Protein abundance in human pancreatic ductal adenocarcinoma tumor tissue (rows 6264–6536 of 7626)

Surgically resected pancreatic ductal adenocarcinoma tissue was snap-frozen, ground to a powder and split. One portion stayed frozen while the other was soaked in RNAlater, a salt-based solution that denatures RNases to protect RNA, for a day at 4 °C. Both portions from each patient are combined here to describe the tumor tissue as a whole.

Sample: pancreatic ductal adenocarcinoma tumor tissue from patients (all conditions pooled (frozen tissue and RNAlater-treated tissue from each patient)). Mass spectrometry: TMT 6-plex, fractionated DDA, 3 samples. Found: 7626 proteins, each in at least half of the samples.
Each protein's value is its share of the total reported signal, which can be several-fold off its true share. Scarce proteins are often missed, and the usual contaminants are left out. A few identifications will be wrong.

6264. DOLPP1 [Q86YN1] [5 ppm]
6265. ARPC1A [Q92747] [5 ppm]
6266. CD37 [P11049] [5 ppm]
6267. NAA50 [Q9GZZ1] [5 ppm]
6268. PICK1 [Q9NRD5] [5 ppm]
6269. MED6 [O75586] [5 ppm]
6270. DNAJC21 [Q5F1R6] [5 ppm]
6271. AKTIP [Q9H8T0] [5 ppm]
6272. HEXIM1 [O94992] [5 ppm]
6273. FBXW9 [Q5XUX1] [5 ppm]
6274. NCOR1 [O75376] [5 ppm]
6275. SMDT1 [Q9H4I9] [5 ppm]
6276. PPP1R37 [O75864] [4.9 ppm]
6277. ANAPC2 [Q9UJX6] [4.9 ppm]
6278. CDK18 [Q07002] [4.9 ppm]
6279. EMILIN3 [Q9NT22] [4.9 ppm]
6280. SLC20A2 [Q08357] [4.9 ppm]
6281. ANKIB1 [Q9P2G1] [4.9 ppm]
6282. EGFL7 [Q9UHF1] [4.9 ppm]
6283. STARD3 [Q14849] [4.9 ppm]
6284. CHSY1 [Q86X52] [4.9 ppm]
6285. ACAN [P16112] [4.9 ppm]
6286. AKAP17A [Q02040] [4.9 ppm]
6287. IRS1 [P35568] [4.9 ppm]
6288. RELB [Q01201] [4.9 ppm]
6289. PTN [P21246] [4.9 ppm]
6290. FAM3B [P58499] [4.9 ppm]
6291. ANKRD54 [Q6NXT1] [4.9 ppm]
6292. SMIM7 [Q9BQ49] [4.9 ppm]
6293. SLC66A2 [Q8N2U9] [4.9 ppm]
6294. AURKAIP1 [Q9NWT8] [4.9 ppm]
6295. CMTR2 [Q8IYT2] [4.9 ppm]
6296. BACH1 [O14867] [4.9 ppm]
6297. NSA2 [O95478] [4.8 ppm]
6298. NABP2/NABP1 [Q9BQ15] [4.8 ppm]
6299. SCAMP5 [Q8TAC9] [4.8 ppm]
6300. ARHGAP24 [Q8N264] [4.8 ppm]
6301. PLEKHA4 [Q9H4M7] [4.8 ppm]
6302. MTIF2 [P46199] [4.8 ppm]
6303. DMTN [Q08495] [4.8 ppm]
6304. GSPT2 [Q8IYD1] [4.8 ppm]
6305. HGSNAT [Q68CP4] [4.8 ppm]
6306. SLC25A42 [Q86VD7] [4.8 ppm]
6307. RIPK3 [Q9Y572] [4.8 ppm]
6308. FBXL17 [Q9UF56] [4.8 ppm]
6309. LILRB1 [Q8NHL6] [4.8 ppm]
6310. WBP4 [O75554] [4.8 ppm]
6311. RGS3 [P49796] [4.8 ppm]
6312. TOP3B [O95985] [4.8 ppm]
6313. FCF1 [Q9Y324] [4.8 ppm]
6314. MIEF1 [Q9NQG6] [4.8 ppm]
6315. AOAH [P28039] [4.8 ppm]
6316. TTC9C [Q8N5M4] [4.8 ppm]
6317. CCDC9B [Q6ZUT6] [4.8 ppm]
6318. IGKV2-29/IGKV2D-29/IGKV2D-26 [A2NJV5] [4.7 ppm]
6319. PIK3CG [P48736] [4.7 ppm]
6320. SNX14 [Q9Y5W7] [4.7 ppm]
6321. SCD [O00767] [4.7 ppm]
6322. DDR1 [Q08345] [4.7 ppm]
6323. ITGA2B [P08514] [4.7 ppm]
6324. GAS6 [Q14393] [4.7 ppm]
6325. CLN8 [Q9UBY8] [4.7 ppm]
6326. IL3RA [P26951] [4.7 ppm]
6327. CDK12 [Q9NYV4] [4.7 ppm]
6328. JUND/JUN [P17535] [4.7 ppm]
6329. CTDSPL2 [Q05D32] [4.7 ppm]
6330. CEP68 [Q76N32] [4.7 ppm]
6331. LYRM2 [Q9NU23] [4.7 ppm]
6332. IFT140 [Q96RY7] [4.7 ppm]
6333. PPM1L [Q5SGD2] [4.7 ppm]
6334. CFAP410 [O43822] [4.7 ppm]
6335. ADCK5 [Q3MIX3] [4.7 ppm]
6336. TLCD3A [Q8TBR7] [4.7 ppm]
6337. PAM16 [Q9Y3D7] [4.7 ppm]
6338. PTS [Q03393] [4.7 ppm]
6339. SLC23A2 [Q9UGH3] [4.7 ppm]
6340. MRPS18B [Q9Y676] [4.7 ppm]
6341. TFF1 [P04155] [4.7 ppm]
6342. SUFU [Q9UMX1] [4.6 ppm]
6343. XXYLT1 [Q8NBI6] [4.6 ppm]
6344. TRMT61B [Q9BVS5] [4.6 ppm]
6345. BMP1/TLL2 [P13497] [4.6 ppm]
6346. CALCOCO1 [Q9P1Z2] [4.6 ppm]
6347. PPP1R3D [O95685] [4.6 ppm]
6348. LIX1L [Q8IVB5] [4.6 ppm]
6349. TDP2 [O95551] [4.6 ppm]
6350. UCK1 [Q9HA47] [4.6 ppm]
6351. MAGI3 [Q5TCQ9] [4.6 ppm]
6352. TMC5 [Q6UXY8] [4.6 ppm]
6353. JAK3 [P52333] [4.6 ppm]
6354. DEPTOR [Q8TB45] [4.6 ppm]
6355. RBM19 [Q9Y4C8] [4.6 ppm]
6356. RNF7 [Q9UBF6] [4.6 ppm]
6357. SLC35B3 [Q9H1N7] [4.6 ppm]
6358. HSD11B2 [P80365] [4.6 ppm]
6359. KRR1 [Q13601] [4.6 ppm]
6360. TIMM23/TIMM23B [O14925] [4.6 ppm]
6361. CDR2L [Q86X02] [4.6 ppm]
6362. NOM1 [Q5C9Z4] [4.6 ppm]
6363. TMEM209 [Q96SK2] [4.6 ppm]
6364. SMUG1 [Q53HV7] [4.6 ppm]
6365. BABAM1 [Q9NWV8] [4.6 ppm]
6366. LSM1 [O15116] [4.6 ppm]
6367. HECW2 [Q9P2P5] [4.6 ppm]
6368. WDR46 [O15213] [4.6 ppm]
6369. GRB10 [Q13322] [4.6 ppm]
6370. MORC2 [Q9Y6X9] [4.6 ppm]
6371. GARRE1 [O15063] [4.5 ppm]
6372. ASB9 [Q96DX5] [4.5 ppm]
6373. GTPBP6 [O43824] [4.5 ppm]
6374. MRPS17 [Q9Y2R5] [4.5 ppm]
6375. MRPL10 [Q7Z7H8] [4.5 ppm]
6376. RNF170 [Q96K19] [4.5 ppm]
6377. PNPLA7 [Q6ZV29] [4.5 ppm]
6378. GRB7 [Q14451] [4.5 ppm]
6379. POLR1F [Q3B726] [4.5 ppm]
6380. GRAP2 [O75791] [4.5 ppm]
6381. WDSUB1 [Q8N9V3] [4.5 ppm]
6382. MTFR1L [Q9H019] [4.5 ppm]
6383. SCAF8 [Q9UPN6] [4.5 ppm]
6384. RTKN [Q9BST9] [4.5 ppm]
6385. RNLS [Q5VYX0] [4.5 ppm]
6386. NMRAL1 [Q9HBL8] [4.5 ppm]
6387. AP3M2 [P53677] [4.5 ppm]
6388. ISG20 [Q96AZ6] [4.5 ppm]
6389. EDEM2 [Q9BV94] [4.5 ppm]
6390. BRD1 [O95696] [4.5 ppm]
6391. CDC37L1 [Q7L3B6] [4.5 ppm]
6392. TPK1 [Q9H3S4] [4.5 ppm]
6393. UXS1 [Q8NBZ7] [4.5 ppm]
6394. EBF2/EBF1/EBF3 [Q9HAK2] [4.5 ppm]
6395. C2orf76 [Q3KRA6] [4.5 ppm]
6396. AP1S2 [P56377] [4.5 ppm]
6397. EPN2 [O95208] [4.5 ppm]
6398. CYHR1 [Q6ZMK1] [4.5 ppm]
6399. RASEF [Q8IZ41] [4.5 ppm]
6400. CDK7 [P50613] [4.5 ppm]
6401. ADCK1 [Q86TW2] [4.5 ppm]
6402. TAF4 [O00268] [4.5 ppm]
6403. EEF2K [O00418] [4.5 ppm]
6404. PLA2G4C [Q9UP65] [4.5 ppm]
6405. SLC67A1 [Q96BI1] [4.4 ppm]
6406. RBL2 [Q08999] [4.4 ppm]
6407. METTL1 [Q9UBP6] [4.4 ppm]
6408. CGGBP1 [Q9UFW8] [4.4 ppm]
6409. HMCES [Q96FZ2] [4.4 ppm]
6410. AADAC [P22760] [4.4 ppm]
6411. PEX5 [P50542] [4.4 ppm]
6412. ANKZF1 [Q9H8Y5] [4.4 ppm]
6413. TRMT1 [Q9NXH9] [4.4 ppm]
6414. LPCAT4 [Q643R3] [4.4 ppm]
6415. LMTK2 [Q8IWU2] [4.4 ppm]
6416. KCTD9 [Q7L273] [4.4 ppm]
6417. TRAF3IP3 [Q9Y228] [4.4 ppm]
6418. EPHB2 [P29323] [4.4 ppm]
6419. ATG13 [O75143] [4.4 ppm]
6420. MED15 [Q96RN5] [4.4 ppm]
6421. ARHGAP22 [Q7Z5H3] [4.4 ppm]
6422. LRRC20 [Q8TCA0] [4.4 ppm]
6423. LIPE [Q05469] [4.4 ppm]
6424. APOBEC3G [Q9HC16] [4.4 ppm]
6425. GIPC3 [Q8TF64] [4.4 ppm]
6426. TUSC2 [O75896] [4.4 ppm]
6427. BCAS3 [Q9H6U6] [4.4 ppm]
6428. CLK2 [P49760] [4.4 ppm]
6429. ARHGEF37 [A1IGU5] [4.4 ppm]
6430. IMP3 [Q9NV31] [4.4 ppm]
6431. CDK14/CDK15 [O94921] [4.4 ppm]
6432. MEF2D [Q14814] [4.3 ppm]
6433. GK2 [Q14410] [4.3 ppm]
6434. FBXO4 [Q9UKT5] [4.3 ppm]
6435. MSRB1 [Q9NZV6] [4.3 ppm]
6436. LAMP5 [Q9UJQ1] [4.3 ppm]
6437. B3GNT7 [Q8NFL0] [4.3 ppm]
6438. ORC3 [Q9UBD5] [4.3 ppm]
6439. CPNE7 [Q9UBL6] [4.3 ppm]
6440. PDGFD [Q9GZP0] [4.3 ppm]
6441. TCTN3 [Q6NUS6] [4.3 ppm]
6442. NR2C2 [P49116] [4.3 ppm]
6443. TOMM22 [Q9NS69] [4.3 ppm]
6444. PRDM16 [Q9HAZ2] [4.3 ppm]
6445. OARD1 [Q9Y530] [4.3 ppm]
6446. RHBDD1 [Q8TEB9] [4.3 ppm]
6447. POLR1G [O15446] [4.3 ppm]
6448. TSC1 [Q92574] [4.3 ppm]
6449. TTYH3 [Q9C0H2] [4.3 ppm]
6450. LDLR [P01130] [4.2 ppm]
6451. TSR2 [Q969E8] [4.2 ppm]
6452. DCUN1D4 [Q92564] [4.2 ppm]
6453. PAPPA [Q13219] [4.2 ppm]
6454. FADS2 [O95864] [4.2 ppm]
6455. SFXN5 [Q8TD22] [4.2 ppm]
6456. ZNF598 [Q86UK7] [4.2 ppm]
6457. DECR2 [Q9NUI1] [4.2 ppm]
6458. NRDE2 [Q9H7Z3] [4.2 ppm]
6459. INTS11 [Q5TA45] [4.2 ppm]
6460. RAP2A [P10114] [4.2 ppm]
6461. FAM151B [Q6UXP7] [4.2 ppm]
6462. GEMIN2 [O14893] [4.2 ppm]
6463. SPEN [Q96T58] [4.2 ppm]
6464. PHF11 [Q9UIL8] [4.2 ppm]
6465. C1QTNF3 [Q9BXJ4] [4.2 ppm]
6466. SZT2 [Q5T011] [4.2 ppm]
6467. NSMCE1 [Q8WV22] [4.2 ppm]
6468. NEDD4L [Q96PU5] [4.2 ppm]
6469. LUC7L [Q9NQ29] [4.2 ppm]
6470. BNIP2 [Q12982] [4.2 ppm]
6471. POLD2 [P49005] [4.2 ppm]
6472. TMC6 [Q7Z403] [4.2 ppm]
6473. SSNA1 [O43805] [4.2 ppm]
6474. ADAP2 [Q9NPF8] [4.2 ppm]
6475. VANGL1 [Q8TAA9] [4.2 ppm]
6476. NOTCH2 [Q04721] [4.2 ppm]
6477. PLEKHG3 [A1L390] [4.1 ppm]
6478. ZMYM3 [Q14202] [4.1 ppm]
6479. MKI67 [P46013] [4.1 ppm]
6480. AGMAT [Q9BSE5] [4.1 ppm]
6481. G6PC3 [Q9BUM1] [4.1 ppm]
6482. RPP40 [O75818] [4.1 ppm]
6483. MPP7 [Q5T2T1] [4.1 ppm]
6484. RAB3IL1 [Q8TBN0] [4.1 ppm]
6485. MED14 [O60244] [4.1 ppm]
6486. BRCC3 [P46736] [4.1 ppm]
6487. CDC34 [P49427] [4.1 ppm]
6488. C1QTNF7 [Q9BXJ2] [4.1 ppm]
6489. PIGU [Q9H490] [4.1 ppm]
6490. CA13 [Q8N1Q1] [4.1 ppm]
6491. RWDD2B [P57060] [4.1 ppm]
6492. SIGMAR1 [Q99720] [4.1 ppm]
6493. ZBTB2 [Q8N680] [4.1 ppm]
6494. SLC49A4 [Q96SL1] [4.1 ppm]
6495. PDK2 [Q15119] [4.1 ppm]
6496. SURF1 [Q15526] [4.1 ppm]
6497. DDX59 [Q5T1V6] [4.1 ppm]
6498. JPT2 [Q9H910] [4.1 ppm]
6499. AKAP10 [O43572] [4.1 ppm]
6500. GAS2 [O43903] [4.1 ppm]
6501. COQ10B [Q9H8M1] [4.1 ppm]
6502. PNPLA4 [P41247] [4.1 ppm]
6503. MAP2K7 [O14733] [4.1 ppm]
6504. EMC6 [Q9BV81] [4.1 ppm]
6505. PSEN1 [P49768] [4 ppm]
6506. TRIM27 [P14373] [4 ppm]
6507. ZDHHC3 [Q9NYG2] [4 ppm]
6508. FBXO38 [Q6PIJ6] [4 ppm]
6509. SMG9 [Q9H0W8] [4 ppm]
6510. ARID4A [P29374] [4 ppm]
6511. CCDC134 [Q9H6E4] [4 ppm]
6512. MRPL48 [Q96GC5] [4 ppm]
6513. XPR1 [Q9UBH6] [4 ppm]
6514. RCHY1 [Q96PM5] [4 ppm]
6515. PHF1 [O43189] [4 ppm]
6516. MED1 [Q15648] [4 ppm]
6517. FAM89B [Q8N5H3] [4 ppm]
6518. ALG13 [Q9NP73] [4 ppm]
6519. JMJD7 [P0C870] [4 ppm]
6520. ARL5B [Q96KC2] [4 ppm]
6521. LEO1 [Q8WVC0] [4 ppm]
6522. KCNJ8 [Q15842] [4 ppm]
6523. SDF2 [Q99470] [4 ppm]
6524. C1D [Q13901] [4 ppm]
6525. ST3GAL4 [Q11206] [4 ppm]
6526. IMP4 [Q96G21] [4 ppm]
6527. SLC2A10 [O95528] [4 ppm]
6528. GFM2 [Q969S9] [3.9 ppm]
6529. SPATA13 [Q96N96] [3.9 ppm]
6530. METTL16 [Q86W50] [3.9 ppm]
6531. RFC5 [P40937] [3.9 ppm]
6532. APOBEC3B/APOBEC3A [Q9UH17] [3.9 ppm]
6533. TNK2 [Q07912] [3.9 ppm]
6534. ZC2HC1A [Q96GY0] [3.9 ppm]
6535. TDRKH [Q9Y2W6] [3.9 ppm]
6536. DCBLD1 [Q8N8Z6] [3.9 ppm]